## Bacillus subtilis UDP-N-acetylmuramate--L-alanine ligase (murC)

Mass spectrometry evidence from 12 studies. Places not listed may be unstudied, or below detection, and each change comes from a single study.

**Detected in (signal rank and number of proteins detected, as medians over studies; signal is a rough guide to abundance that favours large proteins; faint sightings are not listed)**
pellicle biofilm	#280 of 2500 (1 study)
spores and germinating cells	#240 of 1500 (1 study)
cultured cells	#300 of 1700 (8 studies, middle half 210 to 460)
spores	#360 of 1500 (2 studies, 340 to 380)

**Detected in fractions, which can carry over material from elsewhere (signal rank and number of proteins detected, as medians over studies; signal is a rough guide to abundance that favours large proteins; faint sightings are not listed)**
cultured cells, soluble fraction	#210 of 1700 (1 study)

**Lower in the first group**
Bacillus subtilis PY79 cells with stop codons in rsbRA and rsbS and deletion of other stressosome components | 3% ethanol (60 min) vs untreated, in rsbRA/rsbS stop-codon strain | 1.5× (n=3)
Bacillus subtilis 168 cells grown in LB | transition phase vs late exponential phase, wild type | 1.6× (n=4)
Bacillus subtilis 168 cells grown in LB | transition phase vs late exponential phase, ymcA deletion | 1.5× (n=4)
pellicle biofilm of Bacillus subtilis NCIB 3610 | 20 h vs 8 h of biofilm growth | 1.6× (n=3)
pellicle biofilm of Bacillus subtilis NCIB 3610 | 32 h vs 8 h of biofilm growth | 1.9× (n=3)